**TRAF-interacting protein with FHA domain-containing protein A (tifa), Danio rerio**

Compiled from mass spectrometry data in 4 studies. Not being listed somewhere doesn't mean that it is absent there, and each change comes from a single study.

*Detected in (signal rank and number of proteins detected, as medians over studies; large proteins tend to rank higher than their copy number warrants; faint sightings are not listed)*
  larva  rank 2700 of 6000 (1 study)
  embryo  rank 3700 of 7700 (1 study)
  larval trunk  rank 3700 of 5700 (1 study)

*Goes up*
  zebrafish PAC2 embryonic cell line cultured cells; day 14 (stationary phase) vs day 8 (exponential phase): 2.3x (n=4)